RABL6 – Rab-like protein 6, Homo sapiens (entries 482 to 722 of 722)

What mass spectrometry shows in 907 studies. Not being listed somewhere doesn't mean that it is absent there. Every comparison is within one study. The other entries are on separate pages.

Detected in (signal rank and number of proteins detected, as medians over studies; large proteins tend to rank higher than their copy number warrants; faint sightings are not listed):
- OKF6/TERT1 cells	rank 2600 of 4100 (1 study)
- bronchial epithelial cells (Homo sapiens with Severe acute respiratory syndrome coronavirus 2)	rank 3000 of 5400 (1 study)
- IMR-90 cells	rank 3500 of 7500 (1 study)
- Calu-3 cells	rank 3500 of 7400 (2 studies, 2700 to 4400)
- patient-derived glioblastoma cells	rank 2600 of 4100 (1 study)
- HaCaT cells (Homo sapiens with Human alphaherpesvirus 1)	rank 3100 of 5800 (1 study)
- HUVEC-CS cells	rank 3200 of 5900 (1 study)
- PL-21 cells	rank 3100 of 5700 (1 study)
- mesangial cells	rank 3400 of 6800 (1 study)
- iPSC-derived midbrain dopaminergic neurons	rank 3400 of 6800 (2 studies, 2800 to 4000)
- synovial membrane	rank 3500 of 7000 (1 study)
- tumor pericytes	rank 3100 of 5600 (1 study)
- pancreatic stellate cells	rank 2700 of 4200 (1 study)
- HEK293T cells (Homo sapiens with Severe acute respiratory syndrome coronavirus 2)	rank 3000 of 5200 (1 study)
- stem cell-derived cardiomyocyte aggregates	rank 2600 of 4000 (1 study)
- Huh7 cells (Homo sapiens with Severe acute respiratory syndrome coronavirus 2)	rank 3200 of 5900 (2 studies, 2800 to 3700)
- OV231 cells	rank 3600 of 7200 (1 study)
- Capan-2 cells	rank 2900 of 4900 (1 study)
- bronchial epithelial cells (Homo sapiens with Severe acute respiratory syndrome-related coronavirus)	rank 3100 of 5400 (1 study)
- embryoid bodies	rank 3600 of 7200 (1 study)
- dermal lymphatic endothelial cells	rank 2900 of 4600 (1 study)
- 22Rv1 cells	rank 3300 of 6000 (4 studies, 1900 to 4700)
- neurons	rank 3200 of 5800 (1 study)
- peripheral blood AML blasts	rank 3200 of 5500 (1 study)
- Panc-1 cells	rank 3400 of 6600 (5 studies, 2400 to 4000)
- HEL92.1.7 cells	rank 3300 of 5800 (1 study)
- peripheral blood leukemia cells	rank 3200 of 5600 (3 studies, 2800 to 3400)
- myotubes	rank 3000 of 4800 (1 study)
- HFFF-TERT fibroblasts (Homo sapiens with Human betaherpesvirus 5)	rank 3600 of 7000 (2 studies, 3400 to 3800)
- A549 cells (Homo sapiens with Human adenovirus C serotype 5)	rank 3200 of 5600 (1 study)
- colon mucosa	rank 3000 of 4900 (1 study)
- HPAC cells	rank 3400 of 6100 (1 study)
- pelvis	rank 3200 of 5400 (1 study)
- kidney organoids	rank 2800 of 4200 (1 study)
- KGN cells	rank 3000 of 4600 (2 studies, 2700 to 3200)
- gingival fibroblasts (Homo sapiens with Human alphaherpesvirus 1)	rank 3200 of 5200 (1 study)
- MDA-MB-231-LM2 cells	rank 3300 of 5600 (1 study)
- A549-ACE2 cells (Homo sapiens with Severe acute respiratory syndrome-related coronavirus)	rank 3300 of 5700 (1 study)
- A-498 cells	rank 3800 of 7400 (1 study)
- cultured cancer cells	rank 4000 of 8300 (1 study)
- Huh7 xenograft tumor (Homo sapiens with Mus musculus)	rank 2900 of 4400 (1 study)
- HPAF-II cells	rank 3100 of 4900 (1 study)
- H9 embryonic stem cells	rank 3000 of 4600 (1 study)
- myocardium	rank 3500 of 6000 (1 study)
- head and neck squamous cell carcinoma tumor	rank 4300 of 9200 (1 study)
- BT40 cells	rank 3100 of 4600 (1 study)
- A431 cells	rank 4000 of 7900 (1 study)
- ovarian carcinoma	rank 3000 of 4400 (1 study)
- HepAD38 cells	rank 3000 of 4400 (1 study)
- cultured adipocytes	rank 3500 of 6000 (1 study)
- ME-1 cells	rank 3500 of 5800 (1 study)
- HFFF2 cells (Homo sapiens with Human betaherpesvirus 5)	rank 3800 of 6800 (1 study)
- acute myeloid leukemia cells	rank 3000 of 4300 (1 study)
- foreskin fibroblasts	rank 3900 of 7200 (1 study)
- induced hepatocytes	rank 3500 of 5900 (1 study)
- tonsil	rank 3300 of 5000 (1 study)
- HMC3 cells	rank 4200 of 8100 (2 studies, 3000 to 5400)
- HFF-1 cells (Homo sapiens with Human betaherpesvirus 5)	rank 3300 of 5100 (1 study)
- Huh7 cells (Homo sapiens with MERS coronavirus)	rank 3900 of 6900 (1 study)
- EBC-1 cells	rank 4000 of 7100 (1 study)
- lung tumor	rank 3900 of 6800 (2 studies, 3800 to 4100)
- anterior lens capsule	rank 3500 of 5500 (1 study)
- pluripotent stem cells	rank 3600 of 5600 (1 study)
- proximal tubular epithelial cells	rank 3800 of 6400 (1 study)
- CD34+ hematopoietic stem/progenitor cells	rank 4000 of 7000 (1 study)
- left atrium	rank 3500 of 5300 (1 study)
- CD4+ CAR-T cells	rank 3400 of 5100 (1 study)
- testis	rank 3700 of 5700 (1 study)
- interventricular septum	rank 3700 of 5400 (1 study)
- KYSE-270 cells	rank 4600 of 8300 (1 study)
- TIG-3 cells	rank 4200 of 6700 (1 study)
- thoracic aorta	rank 4300 of 6800 (1 study)
- SU.86.86 cells	rank 4900 of 7900 (1 study)
- D283 Med cells	rank 5700 of 9600 (1 study)

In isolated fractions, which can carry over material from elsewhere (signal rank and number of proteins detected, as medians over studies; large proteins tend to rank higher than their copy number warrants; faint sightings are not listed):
- AGS cells, extracellular vesicles	rank 210 of 1400 (1 study)
- HEK293 cells, mitochondria	rank 690 of 4200 (1 study)
- cerebral cortex, synaptoneurosomes	rank 960 of 5400 (1 study)
- plasma cells, cell surface	rank 900 of 3500 (1 study)
- HBEC34-KT cells, culture medium	rank 1100 of 5000 (1 study)
- hippocampus, lysis buffer extract	rank 1000 of 4300 (1 study)
- fibroblasts, cytosol	rank 1400 of 6100 (1 study)
- fibroblasts, cytosol (Homo sapiens with Murine respirovirus)	rank 1500 of 5900 (1 study)
- Huh7 cells, cytoplasm	rank 1500 of 5700 (1 study)
- HEK293T cells, microsomes	rank 1600 of 6400 (1 study)
- HEK293F cells, cytoplasm	rank 1600 of 5700 (1 study)

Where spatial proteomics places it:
- cytosol	U2OS cells, A549 cells
- cytoplasm	liver
- ribosome	iNeurons

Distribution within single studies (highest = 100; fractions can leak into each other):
- MCF7 cells 100, SK-BR-3 cells 82, HCC1187 cells 61, HCC70 cells 59, down to HCC1569 cells 51
- HCC1419 cells 100, MCF7 cells 58, BT-20 cells 52, T47D cells 47, down to HCC38 cells 30
- MDA-MB-453 cells 100, SUM185PE cells 78, MDA-MB-468 cells 58, HCC1937 cells 58, down to HCC2157 cells 33
- RKO cells 100, HT-29 cells 70, induced pluripotent stem cells 47
- Mono-Mac-6 cells 100, MM6 cells 92, ML-2 cells 88, SET-2 cells 84, down to ME-1 cells 35
- SK-MEL-1 cells 100, G-361 cells 83, SH-4 cells 81, SK-MEL-3 cells 63, down to RPMI-7951 cells 34
- MHH-CALL-3 cells 100, P30-OHKUBO cells 69, ALL-SIL cells 67, COG-LL-355h cells 64, down to COG-LL-319h cells 35
- COR-L24 cells 100, TT cells 93, KYSE-270 cells 33, SU.86.86 cells 29
- HuH-1 cells 100, Huh7 cells 82, PLC/PRF/5 cells 82, HepG2 cells 78, down to HLE cells 29
- MCF7 cells 100, K562 cells 67, NCI-H1975 cells 52, Jurkat cells 41, down to A431 cells 27
- Panc 10.05 cells 100, AsPC-1 cells 67, MIA PaCa-2 cells 61, SW1990 cells 45, down to PANC-1 cells 32
- HEK293 cells 100, RKO cells 64, K562 cells 46, Jurkat cells 37, down to HepG2 cells 10
- HuH-1 cells 100, Huh7 cells 82, PLC/PRF/5 cells 81, HepG2 cells 78, down to HLE cells 29
- A2780 cells 100, SK-OV-3 cells 94, KURAMOCHI cells 73, NIH:OVCAR-3 cells 70, down to CaOV3 cells 31
- fractions of neural stem cells: cytosol 100, whole 85, nucleus 32
- fractions of HEK293T cells: whole 100, microsomes 59, REEP5-positive ER membrane vesicles 47

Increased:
- 3D culture vs 2D culture, in human C3A hepatocellular carcinoma cells: 1.6-fold (n=3)
- SARS-CoV-2 infection (24 h) vs mock, in human Calu-3 cells: 1.4-fold (n=3)
- Torin plus CK2 inhibitor vs Torin alone, in cultured human cells (FamB set): 1.3-fold (n=4)
- FBL knockdown vs scrambled control, 48 h, in cultured human cells: 1.5-fold (n=3)
- FBL knockdown vs scrambled control, 96 h, in cultured human cells: 1.9-fold (n=3)
- embryoid bodies vs iPSCs, in embryoid bodies differentiated from human hi12 iPSCs vs human hi12 induced pluripotent stem cells: 1.3-fold (n=3)
- Barrett's esophagus vs normal esophagus, in esophageal biopsies from humans: 3.4-fold (n=5)
- TM9SF2 knockdown vs non-targeting shRNA control, in human H460 lung cancer cells: 1.9-fold (n=3)
- gefitinib-resistant HCC827/GR vs parental HCC827, in human HCC827 lung adenocarcinoma cells: 1.7-fold (n=3)
- MRPS27 knockout vs wild type, in human HEK293 cells: 1.6-fold (n=4)
- MRPS31 knockout vs wild type, in human HEK293 cells: 1.6-fold (n=4)
- NDUFS2 knockout vs wild type, in human HEK293T cells: 1.5-fold (n=3)
- ATP5PD knockout vs wild type, in human HEK293T cells: 1.8-fold (n=3)
- HNF4A DNA-binding domain deletion vs wild type, at day 9, in hepatic progenitor cells (day 9 of differentiation) derived from human embryonic stem cells: 2.8-fold (n=4)
- HNF4A DNA-binding domain deletion vs wild type, at day 16, in immature hepatocytes (day 16 of differentiation) derived from human embryonic stem cells: quantified only in Day 16 DBD mutant (n=4)
- vaccinia virus infection (18 h) vs mock, in human HFFF-TERT fibroblasts, cell-surface glycoprotein enrichment: 3.5-fold (n=2)
- Ngn2-induced neurons (18 days) vs hiPSCs, in human hiPSC-derived Ngn2-induced neurons vs human hiPSCs: 5.6-fold (n=2)
- day 12 vs day 0 of neuronal differentiation, in H9 human embryonic stem cells differentiating into induced neurons by NGN2 induction: 1.4-fold (n=2)
- day 7 of neuronal induction vs undifferentiated iPSCs, in human iPSC-derived cells carrying doxycycline-inducible NGN2, cultured feeder-free: 1.9-fold (n=3)
- day 14 of neuronal induction vs undifferentiated iPSCs, in human iPSC-derived cells carrying doxycycline-inducible NGN2, cultured feeder-free: 1.5-fold (n=3)
- iPSC 201B7 vs parental dermal fibroblasts, in human induced pluripotent stem cells 201B7 vs human dermal fibroblasts HDF1388 in culture: 1.6-fold (n=3)
- day 10 of neuronal differentiation vs undifferentiated iPSCs, in human KOLF2.1J iPSCs differentiated into neurons in culture: 1.6-fold (n=5)
- day 14 of neuronal differentiation vs undifferentiated iPSCs, in human KOLF2.1J iPSCs differentiated into neurons in culture: 1.5-fold (n=5)
- day 5 vs day 3 of doxycycline-induced NGN3 differentiation, in human NGN3-inducible iPSC-derived neurons (NGN3m line) differentiated in culture: 1.8-fold (n=3)
- ATP6V1E1 knockdown vs non-targeting control, in lysosomes isolated by Lyso-IP from human K562 CRISPRi cells (total lysosomal extract): 2-fold (n=3)
- STARD7 shRNA knockdown vs control shRNA, in human MCF7 breast cancer cells: 1.9-fold (n=3)
- tamoxifen-resistant (TAMR) vs parental, both serum-starved and unstimulated, in human MCF7 breast cancer cells: 1.5-fold (n=3)
- tamoxifen-resistant (TAMR) cells with 4-hydroxytamoxifen vs parental cells in normal medium, in human MCF7 breast cancer cells: 1.5-fold (n=3)
- 100 nM crenolanib vs DMSO control, in extracellular vesicles secreted by human MOLM-14 acute myeloid leukemia cells: 2.2-fold (n=3)
- 10 nM crenolanib plus 50 nM HPI-1 vs DMSO control, in extracellular vesicles secreted by human MOLM-14 acute myeloid leukemia cells: 1.9-fold (n=3)
- 4 days vs 0 min of differentiation, in human pluripotent stem cells differentiating into cerebral organoids: 1.3-fold (n=4)
- 8 days vs 0 min of differentiation, in human pluripotent stem cells differentiating into cerebral organoids: 1.4-fold (n=4)

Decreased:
- 22Rv1 prostate cancer cells vs benign RWPE-1 cells, both in MEM, in human 22Rv1 prostate cancer cells vs human RWPE-1 benign prostate epithelial cells: 3.5-fold (n=3)
- CR-1-31-B (10 nM, 36 h) vs DMSO, in human A375 melanoma cells: 1.8-fold (n=4)
- BRAF-inhibitor-resistant A375R vs parental A375, both DMSO-treated, in BRAF-inhibitor-resistant human A375R melanoma cells selected with PLX4032 vs human A375 melanoma cells: 1.5-fold (n=4)
- SARS-CoV-2 infection (24 h) vs mock, in human A549-ACE2 cells: 1.5-fold (n=4)
- EBV infection (2 days) vs uninfected, in primary B cells isolated from human peripheral blood and cultured: 1.4-fold (n=3)
- adipogenic differentiation (14 days) vs undifferentiated, in human bone marrow-derived mesenchymal stromal cells expanded in culture: 3.4-fold (n=5)
- paraquat (100 µM, 24 h) vs untreated, in primary human brain microvascular endothelial cells: 7.5-fold (n=3)
- colorectal cancer vs adenoma, in colorectal carcinoma tissue vs colorectal adenoma tissue: 2.7-fold (n=30)
- neoplastic parenchyma vs histologically healthy acinar parenchyma, in microdissected parenchymal regions of pancreas from pancreatic ductal adenocarcinoma patients: 1.6-fold (n=9)
- TIMMDC1 knockout vs wild type, in human HEK293T cells: 1.5-fold (n=3)
- MG132 vs DMSO in complete medium, in human HEK293T cells: 1.7-fold (n=4)
- MG132 vs DMSO in cysteine-free medium, in human HEK293T cells: 2-fold (n=4)
- narciclasine (24 h) vs DMSO, in human HMC3 microglial cells: 1.6-fold (n=3)
- day 1 vs day 0 of neuronal differentiation, in H9 human embryonic stem cells differentiating into induced neurons by NGN2 induction: 1.7-fold (n=2)
- day 40 neurons vs undifferentiated iPSCs, in human iPSC-derived NGN2-induced glial-free excitatory neurons (igNeurons) differentiated from iPSCs: 1.7-fold (n=3)
- day 4 of differentiation vs day 0 iPSCs, in human Ff-I01 iPSCs differentiated into hepatocyte-like cells in 2D culture: 2.3-fold (n=2)
- day 7 of differentiation vs day 0 iPSCs, in human Ff-I01 iPSCs differentiated into hepatocyte-like cells in 2D culture: 2.8-fold (n=3)
- day 13 of differentiation vs day 0 iPSCs, in human Ff-I01 iPSCs differentiated into hepatocyte-like cells in 2D culture: 1.9-fold (n=3)
- day 17 of differentiation vs day 0 iPSCs, in human Ff-I01 iPSCs differentiated into hepatocyte-like cells in 2D culture: 2.8-fold (n=2)
- day 21 of differentiation vs day 0 iPSCs, in human Ff-I01 iPSCs differentiated into hepatocyte-like cells in 2D culture: 2-fold (n=3)
- chronic BRAF-inhibitor resistant vs parental, both DMSO-treated, in human K029A melanoma cells: 3.5-fold (n=3)
- PMA vs untreated, in SNORD98-inactivated cells, in human K562 cells with SNORD98 gene inactivated: 1.5-fold (n=4)
- imatinib-resistant ImR vs parental K562, both drug-free, in human K562 chronic myeloid leukemia cells and their imatinib-resistant derivative ImR: 1.5-fold (n=4)
- LNCaP prostate cancer cells vs benign RWPE-1 cells, both in MEM, in human LNCaP prostate cancer cells vs human RWPE-1 benign prostate epithelial cells: 1.7-fold (n=3)
- Plasmax vs DMEM culture medium, in human MDA-MB-231BR breast cancer cells: quantified only in DMEM (n=3)
- day 10 vs day 1 of differentiation, with IGF1, in primary human myotubes differentiated in culture from skeletal muscle myoblasts in serum-free medium: 1.5-fold (n=4)
- 500 nM brequinar (7 days) vs DMSO, in human PaTu-8902 pancreatic cancer cells: 1.4-fold (n=3)
- 5 uM brequinar (7 days) vs DMSO, in human PaTu-8902 pancreatic cancer cells: 1.5-fold (n=3)
- PC3 prostate cancer cells vs benign RWPE-1 cells, both in MEM, in human PC3 prostate cancer cells vs human RWPE-1 benign prostate epithelial cells: 1.9-fold (n=3)
- day 8 vs day 0 of neuronal induction, 3D culture, in human ReNcell neural stem cells differentiated into neurons: 1.3-fold (n=2)
- day 18 vs day 0 of neuronal induction, 3D culture, in human ReNcell neural stem cells differentiated into neurons: 1.6-fold (n=2)
- LPS (100 ng/ml, 24 h) vs untreated, in human THP-1 monocytic cells: 2-fold (n=3)
- H2O2 (60 min) vs untreated, in chromatin fraction of human U2OS cells: quantified only in untreated (n=4)
- 100 mM ethanol for 48 h vs untreated, in human VL-17A cells (HepG2 derivative overexpressing alcohol dehydrogenase and CYP2E1): 1.5-fold (n=5)

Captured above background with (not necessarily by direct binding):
- mycBirA*-Rab11a vs mycBirA* alone, in streptavidin pull-downs from human A2780 ovarian cancer cells expressing mycBirA*: quantified only in Rab11a (n=4)
- His-VAPA pull-down vs His-GFP alone, in His-tag pull-downs from cultured human cells: 2.6-fold (n=4)
- full-length RNPS1-TurboID vs NLS-TurboID control, in streptavidin pull-downs of biotinylated proteins from human HEK293 Flp-In T-REx cells expressing FLAG-TurboID constructs: quantified only in RNPS1 full-length (n=4)
- RNPS1 C-terminal deletion-TurboID vs NLS-TurboID control, in streptavidin pull-downs of biotinylated proteins from human HEK293 Flp-In T-REx cells expressing FLAG-TurboID constructs: quantified only in RNPS1 DelC (n=4)
- H1.2 pull-down vs empty beads, in Strep-Tactin pull-downs from human HEK293T cell lysate: 310-fold (n=3)
- APEX2-SEC16A vs APEX2 alone, in TECPR2 mutant cells, in human 293T cells expressing APEX2 alone or APEX2-tagged ER exit site components: 3.1-fold (n=4)
- APEX2-SEC24A vs APEX2 alone, in TECPR2 mutant cells, in human 293T cells expressing APEX2 alone or APEX2-tagged ER exit site components: 2.5-fold (n=4)
- APEX2-SEC31A vs APEX2 alone, in TECPR2 mutant cells, in human 293T cells expressing APEX2 alone or APEX2-tagged ER exit site components: 2.8-fold (n=4)
- Kv1.3-TurboID fusion pull-down vs non-TurboID control pull-down, in streptavidin pull-downs of biotinylated proteins from human Jurkat T cells: quantified only in Kv1.3-TurboID (n=3)
- IFNAR1-TurboID vs Lyn11-GFP-TurboID, no IFN-α2, in streptavidin pull-downs of biotinylated proteins from human MRC-5/hTERT lung fibroblasts expressing TurboID fusions: quantified only in IFNAR1 0 min (n=2)
- IFNAR1-TurboID vs Lyn11-GFP-TurboID, both with IFN-α2 for 20 min, in streptavidin pull-downs of biotinylated proteins from human MRC-5/hTERT lung fibroblasts expressing TurboID fusions: quantified only in IFNAR1 20 min (n=3)
- IFNAR1-TurboID vs Lyn11-GFP-TurboID, both with IFN-α2 for 60 min, in streptavidin pull-downs of biotinylated proteins from human MRC-5/hTERT lung fibroblasts expressing TurboID fusions: quantified only in IFNAR1 60 min (n=3)
- CDIPTOSP RNA pull-down vs control pull-down, in RNA pull-downs from human SKOV3 ovarian cancer cell lysate: 3.1-fold (n=2)

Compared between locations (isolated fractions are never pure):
- density fraction 4 (endo-lysosomal-enriched EVs) vs fraction 1 (plasma membrane-enriched EVs), in extracellular vesicles isolated by density gradient from postmortem brain tissue of individuals with Alzheimer's disease: 1.5-fold lower (n=8)
- density fraction 7 (mitochondria-enriched EVs) vs fraction 4 (endo-lysosomal-enriched EVs), in extracellular vesicles isolated by density gradient from postmortem brain tissue of individuals with Alzheimer's disease: 1.6-fold lower (n=8)
- density fraction 8 vs fraction 1, in extracellular vesicles isolated by density gradient from postmortem brain tissue of individuals with Alzheimer's disease: 4-fold lower (n=5)
- nucleus vs cytosol, resting cells, in Homo sapiens CD4+ T cells: 3.5-fold lower (n=3)
- membrane/organelle fraction vs cytosol, resting cells, in Homo sapiens CD4+ T cells: 2-fold lower (n=3)
- isolated cerebral vessels vs bulk cortical tissue, in cortical brain tissue of healthy adult humans: 2.6-fold lower (n=4)
- nuclear fraction vs cytoplasmic fraction, in Homo sapiens HEK293F cells: quantified only in cytoplasm input (n=4)
- microsomes vs cell lysate, in human HEK293T cells expressing cleavable epitope-tagged REEP5: 1.8-fold lower (n=3)
- microsomes vs cell lysate, in human HEK293T cells expressing cleavable epitope-tagged SEC61b: 1.7-fold lower (n=3)
- HLE cells vs PH5CH hepatocytes, in Homo sapiens: 1.8-fold lower (n=3)
- HT-29 cells vs iPSCs, in Homo sapiens: 1.5-fold higher (n=3)
- hiPS cells vs HEK293 cells, both carrying inducible KRAB-dCas9, in Homo sapiens: 2.7-fold lower (n=3)
- KURAMOCHI vs OVSAHO cells, in Homo sapiens: 1.5-fold higher (n=6)
- KURAMOCHI vs CAOV3 cells, in Homo sapiens: 2.2-fold higher (n=6)
- nucleus vs whole cell input, in human neural stem cells: 2.4-fold lower (n=4)
- nucleus vs cytosol, in human neural stem cells: 3.1-fold lower (n=4)
- islets vs exocrine tissue, non-pregnant, in Homo sapiens: 1.5-fold higher (n=6)
- RKO cells vs iPSCs, in Homo sapiens: 2.1-fold higher (n=3)

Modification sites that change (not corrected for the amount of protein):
- K104 acetylation (Q3YEC7): HDAC3 knockout with catalytically inactive HDAC3 vs wild type, in human HAP1 cells: 1.5-fold lower (n=3)
- K221 acetylation (Q3YEC7): HDAC3 knockout with catalytically inactive HDAC3 vs wild type, in human HAP1 cells: 1.5-fold lower (n=3)
- S402 phosphorylation (Q3YEC7): 10% serum (10 min) vs untreated, in human DLD-1 cells: 1.7-fold higher (n=4)
- S402 phosphorylation (Q3YEC7): kinase-dead DYRK1A(K188R)-SFB vs wild-type DYRK1A-SFB overexpression, in human RPE-1 retinal pigment epithelial cells: 4.2-fold higher (n=4)
- S402 phosphorylation (Q3YEC7): LB-100 (4 µM, 12 h) vs untreated, in human SW-480 colorectal adenocarcinoma cells: 3.2-fold higher (n=4)
- S454 phosphorylation (Q3YEC7): 10% serum (10 min) vs untreated, in human DLD-1 cells: 2.3-fold lower (n=4)
- S454 phosphorylation (Q3YEC7): 10% serum (10 min) vs untreated, in human ML-1 cells: 2.7-fold lower (n=4)
- S454 phosphorylation (Q3YEC7): cisplatin for 24 h vs untreated, V5-CT45 cells, in human OVCAR5 ovarian cancer cells: 3.7-fold higher (n=4)
- S454 phosphorylation (Q3YEC7): copanlisib plus subasumstat (24 h) vs vehicle control (24 h), in human pancreatic ductal adenocarcinoma cells: 1.6-fold higher (n=3)
- S470 phosphorylation (Q3YEC7): CRP-XL (10 µg/ml, 5 min) vs resting, in washed blood platelets from healthy adult volunteers: 1.3-fold lower (n=5)
- S470 phosphorylation (Q3YEC7): cisplatin for 24 h vs untreated, V5-CT45 cells, in human OVCAR5 ovarian cancer cells: 3.3-fold higher (n=4)
- S471 phosphorylation (Q3YEC7): cisplatin for 24 h vs untreated, V5-CT45 cells, in human OVCAR5 ovarian cancer cells: 6.3-fold higher (n=4)
- S492 phosphorylation (Q3YEC7): CT45 siRNA vs control siRNA, untreated, in human 59M ovarian cancer cells: 1.7-fold lower (n=4)
- S492 phosphorylation (Q3YEC7): 10% serum (10 min) vs untreated, in human cardiac myocytes (HCM) in culture: 1.6-fold lower (n=4)
- S492 phosphorylation (Q3YEC7): 10% serum (10 min) vs untreated, in human DLD-1 cells: 1.8-fold lower (n=4)
- S492 phosphorylation (Q3YEC7): USP7 inhibitor (4 h) vs untreated, in human retinal pigment epithelial cells: 1.3-fold lower (n=2)
- S492 phosphorylation (Q3YEC7): okadaic acid vs untreated, in human retinal pigment epithelial cells: 2.3-fold higher (n=3)
- S492 phosphorylation (Q3YEC7): DYRK1A(WT)-SFB overexpression vs parental, in human RPE-1 retinal pigment epithelial cells: 1.5-fold lower (n=4)
- S492 and/or T496 phosphorylation (Q3YEC7): 2 µM rosiglitazone vs solvent control, in differentiated human SGBS adipocytes at day 12: 4.2-fold higher (n=4)
- S492 and/or T496 phosphorylation (Q3YEC7): differentiated adipocytes (solvent) vs preadipocytes, in differentiated human SGBS adipocytes at day 12 vs human SGBS preadipocytes: 2.4-fold lower (n=4)
- S525 phosphorylation (Q3YEC7): 10% serum (10 min) vs untreated, in human cardiac myocytes (HCM) in culture: 2-fold lower (n=4)
- S525 phosphorylation (Q3YEC7): 10% serum (10 min) vs untreated, in human ML-1 cells: 1.6-fold lower (n=4)
- S596 and/or T599 phosphorylation (Q3YEC7): monkeypox virus infection (12 h) vs mock, in human foreskin fibroblast HFF-1 cells: 4.9-fold lower (n=5)
- S596 and/or T599 phosphorylation (Q3YEC7): monkeypox virus infection (24 h) vs mock, in human foreskin fibroblast HFF-1 cells: 2.1-fold lower (n=5)
- S596 and/or T599 phosphorylation (Q3YEC7): activation for 6 h vs unstimulated, in human Jurkat T cells: 2.2-fold lower (n=3)
- S596 and/or T599 phosphorylation (Q3YEC7): cisplatin for 24 h vs untreated, V5 control cells, in human OVCAR5 ovarian cancer cells: quantified only in V5 cisplatin 24h (n=4)
- S596 and/or T599 phosphorylation (Q3YEC7): 2 µM rosiglitazone vs solvent control, in differentiated human SGBS adipocytes at day 12: 2-fold higher (n=4)
- S625 phosphorylation (Q3YEC7): brigatinib (2.5 µM, 24 h) vs untreated, in human OVCAR-8 ovarian cancer cells: 1.4-fold higher (n=3)
- S640 phosphorylation (Q3YEC7): hypoxia and glucose deprivation vs normoxia and glucose-replete, in human 5637 bladder cancer cells: 1.8-fold higher (n=3)
- S640 phosphorylation (Q3YEC7): 8 days vs 0 min of differentiation, in human pluripotent stem cells differentiating into cerebral organoids: 1.5-fold higher (n=4)
- S640 phosphorylation (Q3YEC7): 10 µM ALGERNON (72 h) vs untreated, in human U251 glioblastoma cells: 1.8-fold lower (n=4)
- S641 phosphorylation (Q3YEC7): hypoxia and glucose deprivation vs normoxia and glucose-replete, in human 5637 bladder cancer cells: 2.2-fold higher (n=3)
- S641 phosphorylation (Q3YEC7): brigatinib (2.5 µM, 24 h) vs untreated, in human OVCAR-8 ovarian cancer cells: 1.6-fold higher (n=3)
- S641 phosphorylation (Q3YEC7): 10 µM ALGERNON (72 h) vs untreated, in human U251 glioblastoma cells: 1.9-fold lower (n=4)
- T407 phosphorylation (Q3YEC7): 10% serum (10 min) vs untreated, in human BT-474 cells: 12-fold higher (n=4)
- T408 phosphorylation (Q3YEC7): LB-100 (4 µM, 12 h) vs untreated, in human SW-480 colorectal adenocarcinoma cells: 4.3-fold higher (n=4)
- T599 phosphorylation (Q3YEC7): MRTX1257 (24 h) vs DMSO, in human MIA PaCa-2 pancreatic cancer cells: 1.5-fold higher (n=4)
- T599 phosphorylation (Q3YEC7): MRTX1257 (72 h) vs DMSO, in human SW837 colorectal cancer cells: 2.9-fold higher (n=4)
- Y726 phosphorylation (Q3YEC7): 30 min anti-IgM stimulation vs unstimulated, both with DMSO solvent, in human BL-2 Burkitt lymphoma cells: 2.2-fold higher (n=2)
- Y726 phosphorylation (Q3YEC7): imatinib vs untreated in K562, in human K562 chronic myeloid leukemia cells and their imatinib-resistant derivative ImR: 2.1-fold higher (n=4)